**ORM1-like protein 1 (ORMDL1), Homo sapiens [Q9P0S3]**

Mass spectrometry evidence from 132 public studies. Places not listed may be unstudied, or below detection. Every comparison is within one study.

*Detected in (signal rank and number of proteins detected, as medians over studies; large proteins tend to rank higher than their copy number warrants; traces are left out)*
- PEO1 cells | no. 1300 of 6300 (1 study)
- gingival epithelial cells | no. 560 of 1100 (1 study)
- trophectoderm-like cells | no. 2000 of 8600 (1 study)
- AGS cells | no. 1500 of 5200 (2 studies, 1300 to 1800)
- iPSC-derived neurons | no. 1800 of 6800 (2 studies, 1300 to 2400)
- SW1463 cells | no. 2200 of 8600 (1 study)
- monocyte-derived macrophages | no. 1600 of 4400 (2 studies)
- ovarian tumor | no. 2300 of 8900 (1 study)
- microglia | no. 2200 of 7200 (1 study)
- bile duct | no. 1900 of 4600 (1 study)
- OV231 cells | no. 2400 of 7200 (1 study)
- HK-2 cells | no. 2000 of 4600 (2 studies, 1600 to 2400)
- RH36 cells | no. 1900 of 4300 (1 study)
- hTERT-BJ-5ta fibroblasts | no. 1400 of 2300 (1 study)
- SK-OV-3 cells | no. 2100 of 4800 (1 study)
- A431 cells | no. 2000 of 4400 (1 study)
- skeletal muscle myotubes | no. 1800 of 3600 (1 study)
- MV4-11 cells | no. 2600 of 6900 (2 studies, 2300 to 2900)
- pancreas | no. 2500 of 6200 (1 study)
- CD4+ T cells | no. 2800 of 7700 (2 studies, 1200 to 4400)
- iPSC-derived dopaminergic neurons | no. 3000 of 8800 (1 study)
- SCC-25 cells | no. 1800 of 3300 (1 study)
- OVCAR-3 cells | no. 3000 of 8700 (2 studies, 2800 to 3200)
- RD cells | no. 2800 of 7700 (2 studies, 2600 to 3100)
- induced pluripotent stem cells | no. 2900 of 7800 (4 studies, 1900 to 4300)
- hepatocytes | no. 2400 of 5200 (1 study)
- H460 cells | no. 2700 of 6500 (1 study)
- LS1034 cells | no. 3000 of 7900 (1 study)
- H1299 cells | no. 2900 of 7500 (2 studies, 2600 to 3300)
- Panc-1 cells | no. 2900 of 7000 (2 studies, 2600 to 3200)
- iPSC-derived cardiomyocytes | no. 3200 of 8500 (2 studies, 2400 to 4100)
- HSC-6 cells | no. 2100 of 3200 (1 study)
- brain microvascular endothelial cells | no. 3000 of 6500 (2 studies, 2700 to 3300)
- HT-29 cells | no. 3700 of 9400 (2 studies, 3400 to 4000)
- peripheral blood leukemia cells | no. 2900 of 5600 (3 studies, 2400 to 3000)
- A549-ACE2 cells (Homo sapiens with Severe acute respiratory syndrome-related coronavirus) | no. 2900 of 5700 (1 study)
- A549-ACE2 cells | no. 2900 of 5700 (1 study)
- SH-SY5Y cells | no. 3700 of 9400 (5 studies, 2600 to 6500)
- peripheral blood AML blasts | no. 2900 of 5500 (1 study)
- DLD-1 cells | no. 3500 of 8100 (2 studies, 3400 to 3600)
- iPSC-derived macrophages | no. 3900 of 9100 (1 study)
- KG-1a cells | no. 3100 of 6000 (1 study)
- lymphoma cell lines | no. 3900 of 9100 (1 study)
- ERα-CALUX cells | no. 2800 of 4700 (1 study)
- A549-ACE2 cells (Homo sapiens with Severe acute respiratory syndrome coronavirus 2) | no. 3100 of 5700 (1 study)
- ML-2 cells | no. 3200 of 5800 (1 study)
- U-937 cells | no. 3200 of 5800 (1 study)
- cholangiocytes | no. 3700 of 7500 (1 study)
- LGG275 astrocytoma cells | no. 3200 of 5300 (1 study)
- Jurkat cells | no. 3800 of 7500 (4 studies, 1300 to 4800)
- Panc 10.05 cells | no. 3300 of 5500 (1 study)
- MIA PaCa-2 cells | no. 3800 of 7300 (2 studies, 3400 to 4200)
- diffuse intrinsic pontine glioma cells | no. 2900 of 4100 (1 study)
- substantia nigra | no. 3300 of 5200 (1 study)
- naive pluripotent stem cells | no. 3000 of 4300 (1 study)
- dermal fibroblasts | no. 3400 of 5300 (2 studies, 3000 to 3700)
- HepG2 cells | no. 4000 of 7500 (4 studies, 3200 to 4300)
- Mono-Mac-6 cells | no. 3600 of 6000 (1 study)
- HL-60 cells | no. 3500 of 5700 (1 study)
- WM239A cells | no. 3900 of 7200 (1 study)
- THP-1 cells | no. 3600 of 6000 (3 studies, 3200 to 4200)
- K562 cells | no. 4000 of 7300 (4 studies, 3200 to 5000)
- induced neurons | no. 4100 of 7600 (1 study)
- HEL92.1.7 cells | no. 3600 of 5800 (1 study)
- kidney cortex | no. 3800 of 6200 (1 study)
- KG-1 cells | no. 3800 of 6000 (1 study)
- heart left ventricle | no. 3600 of 5500 (1 study)
- HEK293 cells | no. 4300 of 7700 (7 studies, 3600 to 5100)
- SD-1 cells | no. 3800 of 5700 (1 study)
- differentiated neural progenitor cells | no. 3800 of 5900 (1 study)
- MEL202 R625G-DEG cells | no. 4400 of 7900 (1 study)
- OCI-AML3 cells | no. 4000 of 6000 (1 study)
- enteroids | no. 4100 of 6300 (1 study)
- SaOS-2 cells | no. 4300 of 7000 (1 study)
- NB4 cells | no. 4000 of 6000 (1 study)
- HEK293T cells | no. 4400 of 7100 (5 studies, 3100 to 5500)
- OV81.2 cells | no. 4400 of 7200 (1 study)
- SK-MEL-28 cells | no. 4500 of 7000 (2 studies, 1900 to 7000)
- SW620 cells | no. 4300 of 6500 (1 study)
- RCC4 cells | no. 4300 of 6300 (1 study)
- embryonic stem cells | no. 5000 of 8400 (2 studies, 4100 to 5900)
- T-REx-293 cells | no. 5100 of 8900 (1 study)
- BT-20 cells | no. 5100 of 8100 (1 study)
- MDA-MB-468 cells | no. 6100 of 11000 (1 study)
- HMy2.C1R cells | no. 5100 of 7700 (1 study)
- SU.86.86 cells | no. 5500 of 7900 (1 study)
- D283 Med cells | no. 6100 of 9600 (1 study)
- IMR-90 cells | no. 5800 of 8500 (1 study)
- A549 cells (Homo sapiens with Influenza A virus) | no. 5900 of 8600 (1 study)
- 1321N1 cells | no. 7000 of 11000 (1 study)
- Merkel cell carcinoma xenograft tumor (Homo sapiens with Mus musculus) | no. 7200 of 11000 (1 study)

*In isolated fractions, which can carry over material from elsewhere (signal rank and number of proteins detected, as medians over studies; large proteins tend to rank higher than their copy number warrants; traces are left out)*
- NLF cells, plasma membrane | no. 800 of 4300 (1 study)
- ascites, extracellular vesicles | no. 690 of 2900 (1 study)
- neuroblastoma xenograft, plasma membrane | no. 870 of 4300 (1 study)
- SH-SY5Y cells, plasma membrane | no. 910 of 4600 (1 study)
- IMR-5 cells, plasma membrane | no. 980 of 4500 (1 study)
- MRC-5 cells, membranes | no. 830 of 2800 (1 study)
- NBL-S cells, plasma membrane | no. 1100 of 4800 (1 study)
- myoblasts, membranes | no. 870 of 3000 (1 study)
- rhabdomyosarcoma cells, membranes | no. 940 of 3300 (1 study)
- SK-N-AS cells, plasma membrane | no. 1200 of 4400 (1 study)
- A549 cells, late endosomes (Homo sapiens with Influenza A virus) | no. 1600 of 7200 (1 study)
- A549 cells, early endosomes (Homo sapiens with Influenza A virus) | no. 1800 of 7400 (1 study)
- NGP cells, plasma membrane | no. 1600 of 5500 (1 study)

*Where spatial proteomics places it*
- endoplasmic reticulum | MRC-5 cells, fibroblasts, HEK293 cells, iNeurons

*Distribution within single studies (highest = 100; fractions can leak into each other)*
- MDA-MB-468 cells 100, SUM185PE cells 86, MDA-MB-453 cells 78, MDA-MB-231 cells 73, down to HCC2157 cells 35

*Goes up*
- osteogenic induction for 14 days vs growth medium (day 0), mock control cells — human ASC/TERT1 adipose-derived mesenchymal stem cells carrying an empty vector — 1.8× (n=3)
- 90 days of differentiation vs undifferentiated stem cells — human neocortex-derived neuroepithelial stem cell cultures — 5.5× (n=3)
- auxin-induced UPF1 depletion (24 h) vs DMSO — human HCT116 cells with auxin-inducible degron-tagged UPF1 — 1.6× (n=4)
- ATP5F1B knockout vs wild type — human HEK293 cells — 1.6× (n=3)
- CerS6-Flag lacking DxRSDxE motif vs full-length CerS6-Flag — human HEK293T cells — 19× (n=4)
- chronic heat stress 39 °C for 4 days vs 37 °C, Hsp90α knockout — human HEK293T cells — 1.6× (n=3)
- MARCHF6 knockout vs non-targeting control — human HEK293T cells — 1.6× (n=3)
- Torin2 (24 h) vs DMSO — human HMC3 microglial cells — 2.9× (n=3)
- DMAG-17 (3 days) vs untreated — proliferative early-passage human IMR90 lung fibroblasts — 2.5× (n=3)
- iPSC 201B7 vs parental dermal fibroblasts — human induced pluripotent stem cells 201B7 vs human dermal fibroblasts HDF1388 in culture — 2.1× (n=3)
- CL1-5 cell line vs CL1-0 cell line — membrane proteins from human lung adenocarcinoma cell lines — 2.2× (n=3)
- long-term estrogen deprivation vs parental regular medium — human MCF7 breast cancer cells — 2× (n=3)
- 10 µM TBBPA vs DMSO (4 days) — in vitro differentiated human SGBS adipocytes — 1.6× (n=4)
- 10 µM TCBPA vs DMSO (4 days) — in vitro differentiated human SGBS adipocytes — 2.1× (n=4)
- rosiglitazone vs DMSO (8 days) — in vitro differentiated human SGBS adipocytes — 2.1× (n=3)
- 10 µM TBBPA vs DMSO (8 days) — in vitro differentiated human SGBS adipocytes — 2.7× (n=4)
- 10 µM TCBPA vs DMSO (8 days) — in vitro differentiated human SGBS adipocytes — 2.9× (n=4)
- PMA-differentiated M0 macrophages vs undifferentiated THP-1 monocytes — PMA-differentiated human THP-1 macrophages vs human THP-1 cells — 2.2× (n=3)

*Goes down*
- alpha variant SARS-CoV-2 (7 days) vs not infected — human Calu-3 lung adenocarcinoma cells — 2× (n=3)
- Torin vs DMSO — cultured human cells (FamC set) — 1.5× (n=4)
- FBL knockdown vs scrambled control, 48 h — cultured human cells — 1.3× (n=3)
- conversion into adipocyte-like cells vs non-converted fibroblasts — normal human dermal fibroblasts cultured in vitro — 19× (n=6)
- 120 days of differentiation vs undifferentiated stem cells — human neocortex-derived neuroepithelial stem cell cultures — 1.8× (n=2)
- day 1 vs day 0 of neuronal differentiation — H9 human embryonic stem cells differentiating into induced neurons by NGN2 induction — 1.4× (n=2)
- day 2 vs day 0 of neuronal differentiation — H9 human embryonic stem cells differentiating into induced neurons by NGN2 induction — 1.6× (n=2)
- day 4 vs day 0 of neuronal differentiation — H9 human embryonic stem cells differentiating into induced neurons by NGN2 induction — 2.5× (n=2)
- day 6 vs day 0 of neuronal differentiation — H9 human embryonic stem cells differentiating into induced neurons by NGN2 induction — 2.5× (n=2)
- day 12 vs day 0 of neuronal differentiation — H9 human embryonic stem cells differentiating into induced neurons by NGN2 induction — 1.3× (n=2)
- day 7 of neuronal induction vs undifferentiated iPSCs — human iPSC-derived cells carrying doxycycline-inducible NGN2, cultured feeder-free — 2.1× (n=3)
- day 14 of neuronal induction vs undifferentiated iPSCs — human iPSC-derived cells carrying doxycycline-inducible NGN2, cultured feeder-free — 2.3× (n=3)
- apical-out suspension culture vs Matrigel culture, both in differentiation medium for 6 days — human jejunal enteroids derived from adult stem cells — quantified only in Matrigel enteroids (n=4)

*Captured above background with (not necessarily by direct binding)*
- TXNDC15-GFP pull-down vs control IP — GFP pull-downs from human cultured epithelial cells — quantified only in TXNDC15-GFP IP (n=2)
- 673A-Ald probe pull-down vs DMSO no-probe control — streptavidin pull-downs from human cells with doxycycline-induced NRAS Q61R expression after 14 days of senescence induction — quantified only in 673A-Ald probe (n=4)
- OP-1 probe (10 µM) vs null probe (20 µM) — biotin-azide Neutravidin pull-downs of photo-crosslinked probe-labelled proteins from human SJSA-1 cells — quantified only in OP-1 probe (n=4)
- PP-2 probe (5 µM) vs null probe (20 µM) — biotin-azide Neutravidin pull-downs of photo-crosslinked probe-labelled proteins from human SJSA-1 cells — quantified only in PP-2 probe (n=4)

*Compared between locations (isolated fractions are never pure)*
- cultured fibroblasts vs cultured keratinocytes — Homo sapiens — 2.5× lower (n=5)